# devS, Oxygen sensor histidine kinase response regulator DevS/DosS in Mycobacterium tuberculosis

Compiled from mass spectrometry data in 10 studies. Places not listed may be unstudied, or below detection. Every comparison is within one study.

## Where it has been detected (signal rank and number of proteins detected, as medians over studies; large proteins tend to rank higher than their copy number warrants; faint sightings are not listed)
  cultured cells: no. 410 of 2100 (10 studies, middle half 210 to 860)

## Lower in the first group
  corramycin (0.125x MIC, 5 d) vs DMSO, in Mycobacterium tuberculosis H37Ra cells grown in 7H9 medium with OADC: 2.2x (n=4)
  acid stress pH 4.5 vs pH 6.5, in cell lysate of Mycobacterium tuberculosis clinical isolate S169 cultures: 3x (n=3)